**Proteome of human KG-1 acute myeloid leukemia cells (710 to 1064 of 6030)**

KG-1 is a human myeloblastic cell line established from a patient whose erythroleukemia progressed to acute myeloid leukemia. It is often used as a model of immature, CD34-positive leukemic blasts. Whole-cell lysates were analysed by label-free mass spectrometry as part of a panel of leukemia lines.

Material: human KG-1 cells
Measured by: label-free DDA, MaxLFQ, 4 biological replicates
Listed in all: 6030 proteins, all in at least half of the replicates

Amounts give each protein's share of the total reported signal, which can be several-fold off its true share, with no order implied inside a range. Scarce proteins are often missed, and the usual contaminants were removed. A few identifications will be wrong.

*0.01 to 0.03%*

| gene | accession |
| --- | --- |
| ABCF2 | Q9UG63 |
| ABHD14B | Q96IU4 |
| ABRACL | Q9P1F3 |
| ACACA | Q13085 |
| ACADM | P11310 |
| ACIN1 | S4R3H4 |
| ACOT7 | O00154 |
| ACP1 | P24666 |
| ACTN1 | P12814 |
| ADH5 | P11766 |
| ADRM1 | Q16186 |
| AFG3L2 | Q9Y4W6 |
| AHNAK | Q09666 |
| AIMP1 | Q12904 |
| AIMP2 | Q13155 |
| AK4 | P27144 |
| AKAP17A | Q02040 |
| ALDH5A1 | P51649 |
| ANP32E | Q9BTT0 |
| ANXA7 | P20073 |
| AP2A1 | O95782 |
| AP2B1 | P63010 |
| APEH | P13798 |
| APRT | P07741 |
| ARCN1 | P48444 |
| ARHGAP1 | Q07960 |
| ARHGEF1 | Q92888 |
| ARHGEF2 | Q92974 |
| ARPC3 | O15145 |
| ASMTL | O95671 |
| ASPH | Q12797 |
| ATP1B3 | P54709 |
| ATP5F1C | P36542 |
| ATP5PO | P48047 |
| ATP6V1A | P38606 |
| ATXN10 | Q9UBB4 |
| ATXN2L | Q8WWM7 |
| BAG6 | P46379 |
| BCCIP | Q9P287 |
| BLMH | Q13867 |
| BOLA2 | Q9H3K6 |
| BOP1 | Q14137 |
| BRIX1 | Q8TDN6 |
| BTK | Q06187 |
| CALU | O43852 |
| CAPN1 | P07384 |
| CCAR1 | Q8IX12 |
| CCAR2 | Q8N163 |
| CDC5L | Q99459 |
| CELF2 | O95319 |
| CENPF | P49454 |
| CIAPIN1 | Q6FI81 |
| CLINT1 | Q14677 |
| CLUH | O75153 |
| CMPK2 | Q5EBM0 |
| CNOT1 | A5YKK6 |
| CNPY3 | Q9BT09 |
| COLGALT1 | Q8NBJ5 |
| COMT | P21964 |
| CORO1C | Q9ULV4 |
| COX5B | P10606 |
| COX6C | P09669 |
| CPSF6 | Q16630 |
| CSK | P41240 |
| CSNK2A1/CSNK2A3 | P68400 |
| CSTB | P04080 |
| CTSW | P56202 |
| CUL4A | Q13619 |
| CYB5B | O43169 |
| DARS2 | Q6PI48 |
| DBI | P07108 |
| DBN1 | Q16643 |
| DBNL | Q9UJU6 |
| DCTPP1 | Q9H773 |
| DDT/DDTL | P30046 |
| DDX18 | Q9NVP1 |
| DDX19A | Q9NUU7 |
| DDX24 | Q9GZR7 |
| DDX46 | Q7L014 |
| DHCR24 | Q15392 |
| DHFR | P00374 |
| DHX30 | Q7L2E3 |
| DIAPH1 | O60610 |
| DLAT | P10515 |
| DLST | P36957 |
| DNAJB1 | P25685 |
| DNAJC7 | Q99615 |
| DNAJC8 | O75937 |
| DNAJC9 | Q8WXX5 |
| DNM1L | O00429 |
| DNM2 | P50570 |
| DPP3 | Q9NY33 |
| DRG1 | Q9Y295 |
| DTYMK | P23919 |
| DYNC1I2 | Q13409 |
| DYNC1LI1 | Q9Y6G9 |
| EBNA1BP2 | Q99848 |
| ECH1 | Q13011 |
| EDC4 | Q6P2E9 |
| EDF1 | O60869 |
| EFHD2 | Q96C19 |
| EHD1 | Q9H4M9 |
| EIF2A | Q9BY44 |
| EIF3H | O15372 |
| EIF3K | Q9UBQ5 |
| EIF4A2 | Q14240 |
| EIF4G2 | P78344 |
| EIF6 | P56537 |
| ELOC | Q15369 |
| EPB41L2 | O43491 |
| EWSR1 | Q01844 |
| EXOSC10 | Q01780 |
| FAM120A | Q9NZB2 |
| FAM98B | Q52LJ0 |
| FAU | P62861 |
| FDPS | P14324 |
| FLII | Q13045 |
| FLNC | Q14315 |
| FNBP1 | Q96RU3 |
| FTSJ3 | Q8IY81 |
| FUBP3 | Q96I24 |
| FXR1 | P51114 |
| G3BP2 | Q9UN86 |
| GALK1 | P51570 |
| GBE1 | Q04446 |
| GFM1 | Q96RP9 |
| GLOD4 | Q9HC38 |
| GLS | O94925 |
| GMFG | O60234 |
| GNL3 | Q9BVP2 |
| GRB2 | P62993 |
| GRHPR | Q9UBQ7 |
| GRWD1 | Q9BQ67 |
| GTPBP4 | Q9BZE4 |
| H1-3 | P16402 |
| H3-3A | P84243 |
| H3C1 | P68431 |
| HADH | Q16836 |
| HCFC1 | P51610 |
| HDAC1 | Q13547 |
| HDHD5 | Q9BXW7 |
| HINT1 | P49773 |
| HK1 | P19367 |
| HMGN2 | P05204 |
| HNRNPH3 | P31942 |
| HP1BP3 | Q5SSJ5 |
| HSD17B4 | P51659 |
| HTATSF1 | O43719 |
| IDE | P14735 |
| IDI1 | Q13907 |
| IGF2BP2 | Q9Y6M1 |
| IL16 | Q14005 |
| IMPA1 | P29218 |
| IPO9 | Q96P70 |
| KPNA3 | O00505 |
| LAMP1 | P11279 |
| LCP2 | Q13094 |
| LIG1 | P18858 |
| LMAN2 | Q12907 |
| LPCAT2 | Q7L5N7 |
| LRRC40 | Q9H9A6 |
| LRRC47 | Q8N1G4 |
| LTA4H | P09960 |
| MANF | P55145 |
| MAPK1 | P28482 |
| MAPRE1 | Q15691 |
| MARCKSL1 | P49006 |
| MDC1 | Q14676 |
| ME2 | P23368 |
| MRTO4 | Q9UKD2 |
| MSH2 | P43246 |
| MT-CO2 | P00403 |
| MTCH2 | Q9Y6C9 |
| MTHFD1L | Q6UB35 |
| MTHFD2 | P13995 |
| MTREX | P42285 |
| MYL12A | P19105 |
| MYO18A | Q92614 |
| NAA15 | Q9BXJ9 |
| NACA | E9PAV3 |
| NANS | Q9NR45 |
| NAP1L4 | Q99733 |
| NAPA | P54920 |
| NDUFS1 | P28331 |
| NDUFS3 | O75489 |
| NME1 | P15531 |
| NOMO2/NOMO3 | Q5JPE7 |
| NPM3 | O75607 |
| NUCB2 | P80303 |
| NUDT21 | O43809 |
| NUP133 | Q8WUM0 |
| NUP153 | P49790 |
| NUP155 | O75694 |
| NUP50 | Q9UKX7 |
| NUP98 | P52948 |
| NUTF2 | P61970 |
| OGDH | Q02218 |
| OPA1 | O60313 |
| OTUB1 | Q96FW1 |
| OXCT1 | P55809 |
| P4HA1 | P13674 |
| PABPN1/BCL2L2 | Q86U42 |
| PACSIN2 | Q9UNF0 |
| PAG1 | Q9NWQ8 |
| PCK2 | Q16822 |
| PCMT1 | P22061 |
| PDCD5 | O14737 |
| PDHA1 | P08559 |
| PEPD | P12955 |
| PES1 | O00541 |
| PFAS | O15067 |
| PGAM5 | Q96HS1 |
| PHGDH | O43175 |
| PITRM1 | Q5JRX3 |
| PLA2G4A | P47712 |
| PLIN3 | O60664 |
| PML | P29590 |
| PMPCA | Q10713 |
| PNPT1 | Q8TCS8 |
| POLR2A | P24928 |
| POLR2B | P30876 |
| POP1 | Q99575 |
| PPIF | P30405 |
| PPP5C | P53041 |
| PPP6R1 | Q9UPN7 |
| PPP6R3 | Q5H9R7 |
| PPT1 | P50897 |
| PREP | P48147 |
| PRMT5 | O14744 |
| PRPF40A | O75400 |
| PRPS1 | P60891 |
| PSAP | P07602 |
| PSAT1 | Q9Y617 |
| PSMA2 | P25787 |
| PSMA4 | P25789 |
| PSMB2 | P49721 |
| PSMB7 | Q99436 |
| PSMD12 | O00232 |
| PSMD8 | P48556 |
| PSME3 | P61289 |
| PSPC1 | Q8WXF1 |
| PUM3 | Q15397 |
| PYGL | P06737 |
| RAVER1 | Q8IY67 |
| RBM25 | P49756 |
| RBM28 | Q9NW13 |
| RBM3 | P98179 |
| RBM39 | Q14498 |
| RBM4 | Q9BWF3 |
| RBM8A | Q9Y5S9 |
| RCSD1 | Q6JBY9 |
| RIF1 | Q5UIP0 |
| RNPEP | Q9H4A4 |
| RPA1 | P27694 |
| RPL35A | P18077 |
| RPL36 | Q9Y3U8 |
| RPL36AL | Q969Q0 |
| RPS28 | P62857 |
| RRBP1 | Q9P2E9 |
| RRM1 | P23921 |
| RRP1B | Q14684 |
| RTN4 | Q9NQC3 |
| SAFB | Q15424 |
| SAFB2 | Q14151 |
| SAMSN1 | Q9NSI8 |
| SAP18 | O00422 |
| SARS1 | P49591 |
| SARS2 | Q9NP81 |
| SART1 | O43290 |
| SCP2 | P22307 |
| SEC31A | O94979 |
| SEC61A1 | P61619 |
| SERPINH1 | P50454 |
| SF1 | Q15637 |
| SF3A2 | Q15428 |
| SH3BGRL | O75368 |
| SLC1A5 | Q15758 |
| SMARCA4 | P51532 |
| SMCHD1 | A6NHR9 |
| SNRNP40 | Q96DI7 |
| SNRPA | P09012 |
| SNRPA1 | P09661 |
| SNRPB2 | P08579 |
| SNRPD1 | P62314 |
| SNRPD3 | P62318 |
| SNRPG/SNRPGP15 | P62308 |
| SON | P18583 |
| SORD | Q00796 |
| SRM | P19623 |
| SRP68 | Q9UHB9 |
| SRP72 | O76094 |
| SRPK1 | Q96SB4 |
| SRPRB | Q9Y5M8 |
| SRSF9 | Q13242 |
| SSR4 | P51571 |
| STAT3 | P40763 |
| STAT5A | P42229 |
| STK10 | O94804 |
| STK26 | Q9P289 |
| STOM | P27105 |
| STOML2 | Q9UJZ1 |
| STT3A | P46977 |
| STT3B | Q8TCJ2 |
| SUB1 | P53999 |
| SUCLG1 | P53597 |
| SUGT1 | Q9Y2Z0 |
| SUPT5H | O00267 |
| SWAP70 | Q9UH65 |
| SYK | P43405 |
| TARDBP | Q13148 |
| TBC1D4 | O60343 |
| TBCB | Q99426 |
| TBRG4 | Q969Z0 |
| TCOF1 | Q13428 |
| TFAM | Q00059 |
| THOC2 | Q8NI27 |
| THOP1 | P52888 |
| TMED10 | P49755 |
| TMX1 | Q9H3N1 |
| TNPO3 | Q9Y5L0 |
| TOMM20 | Q15388 |
| TOMM40 | O96008 |
| TPD52L2 | O43399 |
| TRA2B | P62995 |
| TRMT10C | Q7L0Y3 |
| TSN | Q15631 |
| TUBA1A | Q71U36 |
| TWF2 | Q6IBS0 |
| TXNL1 | O43396 |
| TYMS | P04818 |
| UBAP2L | Q14157 |
| UBE2I | P63279 |
| UBE2M | P61081 |
| UBTF | P17480 |
| UGP2 | Q16851 |
| UMPS | P11172 |
| UNC13D | Q70J99 |
| UQCRFS1/UQCRFS1P1 | P47985 |
| UQCRH | P07919 |
| USP10 | Q14694 |
| USP5 | P45974 |
| UTP20 | O75691 |
| VASP | P50552 |
| VAT1 | Q99536 |
| VPS4B | O75351 |
| VRK1 | Q99986 |
| WDR11 | Q9BZH6 |
| WDR12 | Q9GZL7 |
| WDR43 | Q15061 |
| WRNIP1 | Q96S55 |
| XRN2 | Q9H0D6 |
| YTHDF3 | Q7Z739 |
| YWHAH | Q04917 |
| ZC3H15 | Q8WU90 |
| ZNF207 | O43670 |